## Bcl10 (B-cell lymphoma/leukemia 10) in Mus musculus

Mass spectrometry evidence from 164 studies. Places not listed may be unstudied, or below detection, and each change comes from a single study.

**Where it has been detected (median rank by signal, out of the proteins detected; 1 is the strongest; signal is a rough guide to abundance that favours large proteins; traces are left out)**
• mast cells — no. 1500 of 6600 (1 study)
• activated T cells — no. 1200 of 2300 (1 study)
• large intestine — no. 2200 of 7300 (1 study)
• T cells — no. 2200 of 6100 (3 studies, 1900 to 4100)
• spleen B cells — no. 2300 of 5900 (2 studies, 2100 to 2500)
• B cells — no. 2300 of 6000 (3 studies, 2100 to 4700)
• intestinal crypts — no. 2000 of 4100 (1 study)
• CD8+ T cells — no. 2600 of 6700 (9 studies, middle half 2200 to 2800)
• marginal zone B cells — no. 2200 of 4900 (1 study)
• splenic marginal zone B cells — no. 2200 of 4900 (1 study)
• Hepa 1-6 cells — no. 2500 of 6100 (2 studies, 970 to 4100)
• bone marrow inflammatory monocytes — no. 2600 of 6700 (1 study)
• C2C12 myotubes — no. 1900 of 3600 (1 study)
• Th17 cells — no. 2600 of 6000 (1 study)
• spinal cord stem cell cultures — no. 2900 of 7700 (1 study)
• natural killer cells — no. 2300 of 4600 (2 studies, 1500 to 3200)
• CD4+ T cells — no. 2900 of 7100 (7 studies, 2100 to 3200)
• intestine — no. 3100 of 7800 (2 studies, 2600 to 3600)
• skeletal muscle — no. 3000 of 7500 (2 studies, 1700 to 4400)
• spleen — no. 3200 of 8100 (7 studies, 2800 to 4300)
• bone marrow — no. 3100 of 7600 (2 studies, 3000 to 3200)
• Hoxb8-derived neutrophils — no. 2200 of 3900 (1 study)
• lymph node T cells — no. 3000 of 7000 (1 study)
• femur — no. 2800 of 6200 (1 study)
• pelvis — no. 2800 of 6100 (1 study)
• forearm bone — no. 2900 of 6400 (1 study)
• small intestine — no. 2600 of 5200 (1 study)
• bone marrow-derived macrophages — no. 2900 of 6300 (5 studies, 2100 to 3100)
• gonadal adipose tissue — no. 3000 of 6400 (1 study)
• subcutaneous white adipose tissue — no. 2900 of 6100 (3 studies, 2800 to 5400)
• activated B cells — no. 3300 of 7800 (2 studies, 2300 to 4300)
• peritoneal mast cells — no. 2600 of 4700 (1 study)
• embryonic fibroblasts — no. 3200 of 6800 (12 studies, middle half 2900 to 4000)
• splenic red pulp macrophages — no. 3100 of 6400 (1 study)
• J774A.1 cells — no. 3000 of 5900 (1 study)
• NIH-3T3 cells — no. 3200 of 6800 (3 studies, 1100 to 4400)
• ovary — no. 3500 of 7900 (1 study)
• ML-1 cells — no. 3400 of 7000 (1 study)
• immortalized bone marrow-derived macrophages — no. 2700 of 4400 (3 studies, 2200 to 3300)
• BMA3.1A7 cells — no. 3000 of 5500 (1 study)
• embryonic stem cells — no. 3100 of 5900 (8 studies, middle half 2800 to 3500)
• cytotoxic T cells — no. 3300 of 6600 (5 studies, 3100 to 3400)
• retinal progenitor cells — no. 2800 of 4700 (1 study)
• RAW264.7 cells — no. 3000 of 5300 (3 studies, 2800 to 3400)
• lung neutrophils — no. 2600 of 4000 (2 studies)
• hematopoietic progenitor cells — no. 3400 of 6600 (1 study)
• spinal cord macrophages — no. 3900 of 8400 (1 study)
• intestinal epithelial cells — no. 3600 of 7300 (1 study)
• peritoneal exudate cells — no. 2900 of 4700 (1 study)
• glomerulus — no. 3400 of 6300 (1 study)
• muscle stem cells — no. 3600 of 6900 (1 study)
• cerebral cortex — no. 3400 of 6300 (1 study)
• microglia — no. 3400 of 6300 (5 studies, 2600 to 4000)
• Ba/F3 cells — no. 3200 of 4900 (1 study)
• cultured microglia — no. 3800 of 7000 (1 study)
• paw skin — no. 3800 of 6900 (2 studies, 3700 to 4000)
• lung tumor — no. 3400 of 5500 (1 study)
• lung fibroblasts — no. 3900 of 7100 (1 study)
• peritoneal macrophages — no. 3900 of 6800 (1 study)
• lung — no. 3800 of 6500 (10 studies, middle half 3000 to 4900)
• heart — no. 3400 of 4900 (1 study)
• Th2 cells — no. 4100 of 7200 (2 studies, 3400 to 4800)
• thymus — no. 4300 of 7900 (2 studies, 4000 to 4700)
• small cell lung cancer cells — no. 3700 of 5700 (1 study)
• kidney — no. 4400 of 8200 (2 studies, 2600 to 6300)
• stomach — no. 4300 of 7700 (2 studies, 3000 to 5600)
• colon — no. 4600 of 8800 (3 studies, 3200 to 5100)
• podocytes — no. 4200 of 7400 (1 study)
• γδT17 cells — no. 3900 of 6100 (1 study)
• pancreatic islets — no. 4600 of 8500 (2 studies, 3500 to 5700)
• MutuDC cells — no. 4000 of 6400 (1 study)
• IMG microglial cells — no. 4400 of 7700 (2 studies, 4200 to 4600)
• hepatoma cells — no. 4700 of 8600 (1 study)
• BV-2 cells — no. 4200 of 7100 (2 studies, 3800 to 4600)
• LM3 cells — no. 3800 of 5800 (1 study)
• lung adenocarcinoma cells — no. 3800 of 5500 (1 study)
• neuroblastoma tumor — no. 4600 of 8200 (2 studies, 3400 to 5800)
• cortex — no. 4200 of 6700 (1 study)
• colon epithelial cells — no. 4300 of 6800 (3 studies, 2300 to 4700)
• liver — no. 4400 of 7200 (8 studies, middle half 3300 to 5300)
• glomeruli — no. 5100 of 9700 (1 study)
• primary myoblasts — no. 4000 of 6000 (1 study)
• gonadal white adipocytes — no. 4600 of 7600 (1 study)
• fibroblasts — no. 4700 of 7900 (1 study)
• sciatic nerve — no. 4400 of 6800 (2 studies, 4300 to 4500)
• subcutaneous adipose tissue — no. 4200 of 6200 (2 studies, 2600 to 5800)
• brain — no. 4700 of 7900 (2 studies, 4500 to 4900)
• liver sinusoidal endothelial cells — no. 4300 of 6500 (1 study)
• pancreatic cancer cells — no. 4600 of 7100 (1 study)
• blood progenitor cells — no. 5000 of 8300 (1 study)
• kidney glomerulus — no. 5200 of 8800 (1 study)
• cortical neurons — no. 5200 of 8600 (1 study)
• C2C12 cells — no. 4900 of 7200 (1 study)
• somites — no. 5100 of 7800 (1 study)
• B16-F10 cells — no. 5100 of 7400 (1 study)
• anterior presomitic mesoderm — no. 5300 of 7800 (1 study)
• posterior presomitic mesoderm — no. 5300 of 7800 (1 study)
• visceral adipose tissue — no. 5800 of 8700 (1 study)

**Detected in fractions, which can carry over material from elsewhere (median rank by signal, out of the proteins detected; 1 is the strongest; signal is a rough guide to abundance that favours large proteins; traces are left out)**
• bone marrow, cytoplasm — no. 1600 of 7300 (1 study)

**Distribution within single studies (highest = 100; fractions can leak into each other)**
• large intestine 100, kidney 81, small intestine 69, stomach 64, down to brain 38
• fractions of 4T1 cells: blebbisomes 100, large extracellular vesicles 42, motile vesicles 39, 2800 g pellet 29, down to small extracellular vesicles 29

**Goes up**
• LPS (10 ng/ml, 24 h) vs untreated — bone marrow-derived macrophages differentiated in vitro with M-CSF from C57BL/6J mice — 1.7x (n=4)
• 48 h vs 0 h — mouse embryonic stem cell-derived gastruloids — quantified only in 48 h (n=3)
• Kras G12D induction (doxycycline 24 h) vs uninduced — organic phase (non-RNA-bound) protein fraction (OOPS) of mouse iKras pancreatic ductal adenocarcinoma cells — 2.1x (n=8)
• LPS (24 h) vs untreated, in wild type cells — immortalized adult-derived mouse microglial (IMG) cells — 2.2x (n=3)
• LPS (24 h) vs untreated, in Kdm5b knockout cells — immortalized adult-derived mouse microglial (IMG) cells — 1.7x (n=3)
• Pam3CSK4 (100 ng/mL, 6 h) vs untreated — immortalized bone-marrow-derived macrophages from mice — 1.8x (n=3)
• extracellular Kdo2-lipid A (1 ng/mL, 24 h) vs untreated — immortalized bone-marrow-derived macrophages from mice — 1.7x (n=3)
• Pam3CSK4 priming then transfected Kdo2-lipid A vs untreated — immortalized bone-marrow-derived macrophages from mice — 1.6x (n=3)
• LPS (24 h) vs untreated — immortalized mouse macrophages (wild type) — 2.1x (n=3)
• sepsis-associated acute kidney injury vs sepsis without kidney injury, both 24 h after LPS — kidney of adult male C57BL/6 mice — 1.6x (n=6)
• CCl4 vs olive oil control — liver of male C57BL/6 mice — 1.5x (n=3)
• Neisseria OMVs (50 µg/mL, 24 h) vs PBS — mouse macrophages in culture — 2.4x (n=3)
• IL-4 vs untreated — cultured primary mouse mast cells — 1.5x (n=4)
• IL-4 and IL-33 vs untreated — cultured primary mouse mast cells — 1.5x (n=4)
• CpG vs mock — MutuDC dendritic cell line from mouse — 1.7x (n=3)
• cerulein-induced acute pancreatitis vs sham — pancreas of mice — 2.1x (n=6)
• 4 weeks vs 1 week of age — spleen of C57BL/6J mice — 1.5x (n=10)

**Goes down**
• anti-CD40 + IL-4 (40 h) vs naive — B cells purified from lymph nodes of adult C57BL/6 mice — 1.5x (n=3)
• anti-IgM (40 h) vs naive — B cells purified from lymph nodes of adult C57BL/6 mice — 2.8x (n=3)
• anti-IgM + anti-CD40 (40 h) vs naive — B cells purified from lymph nodes of adult C57BL/6 mice — 1.6x (n=3)
• anti-IgM + anti-CD40 + IL-4 (40 h) vs naive — B cells purified from lymph nodes of adult C57BL/6 mice — 2x (n=3)
• anti-IgM + IL-4 (40 h) vs naive — B cells purified from lymph nodes of adult C57BL/6 mice — 3x (n=3)
• methyl beta-cyclodextrin (6 h) vs vehicle — membrane fraction of bone marrow cells from INR leukemic mice cultured ex vivo — 1.5x (n=3)
• CD3/CD28 activation for 48 h vs non-stimulated, empty vector — primary CD4+ T cells from mice transduced with an empty vector — 1.6x (n=4)
• wild-type C. rodentium-attached cells (6 dpi) vs uninfected — EpCAM+ colonic epithelial cells sorted from distal colon of C57BL/6 mice — 1.8x (n=3)
• CRM12 C. rodentium-attached cells (6 dpi) vs uninfected — EpCAM+ colonic epithelial cells sorted from distal colon of C57BL/6 mice — 1.4x (n=3)
• C. rodentium-attached vs non-attached cells, wild-type infection at 6 dpi — EpCAM+ colonic epithelial cells sorted from distal colon of C57BL/6 mice — 1.7x (n=3)
• C. rodentium-attached vs non-attached cells, CRM12 infection at 6 dpi — EpCAM+ colonic epithelial cells sorted from distal colon of C57BL/6 mice — 1.6x (n=3)
• serum/LIF steady state vs 2iL ground state — mouse E14Tg2a embryonic stem cells — 2x (n=3)
• 2iL to serum/LIF for 1 day vs 2iL — mouse E14Tg2a embryonic stem cells — 1.8x (n=3)
• 2iL to serum/LIF for 3 days vs 2iL — mouse E14Tg2a embryonic stem cells — 1.9x (n=3)
• anti-THSD7A IgG vs control IgG, in wild-type mice — isolated glomeruli of mice — 1.5x (n=7)
• NPLC0393 vs no NPLC0393, both with CCl4 — liver of male C57BL/6 mice — 1.4x (n=3)
• zygotene vs leptotene spermatocytes — sorted male germ cells from mouse testis — 1.6x (n=3)

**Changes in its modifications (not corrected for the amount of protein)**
• S138 phosphorylation (Q9Z0H7): chronic insulin vs untreated, both insulin-stimulated — mouse 3T3-L1 adipocytes differentiated in culture — 1.6x higher (n=4)
• S138 phosphorylation (Q9Z0H7): TNF vs untreated, both insulin-stimulated — mouse 3T3-L1 adipocytes differentiated in culture — 2.4x higher (n=4)
• S138 phosphorylation (Q9Z0H7): antimycin A vs untreated, both insulin-stimulated — mouse 3T3-L1 adipocytes differentiated in culture — 2.8x higher (n=4)
• S138 phosphorylation (Q9Z0H7): dexamethasone vs untreated, both unstimulated — mouse 3T3-L1 adipocytes differentiated in culture — 1.8x higher (n=4); this study has 2 more such comparisons
• S138 phosphorylation (Q9Z0H7): JAK2 V617F vs wild-type JAK2, both untreated — mouse Ba/F3 pro-B cells expressing JAK2 — 2.4x lower (n=4)
• S138 phosphorylation (Q9Z0H7): EPO vs untreated, wild-type JAK2 — mouse Ba/F3 pro-B cells expressing JAK2 — 2.6x lower (n=4)
• S138 phosphorylation (Q9Z0H7): ruxolitinib and EPO vs EPO alone, wild-type JAK2 — mouse Ba/F3 pro-B cells expressing JAK2 — 2.4x lower (n=4)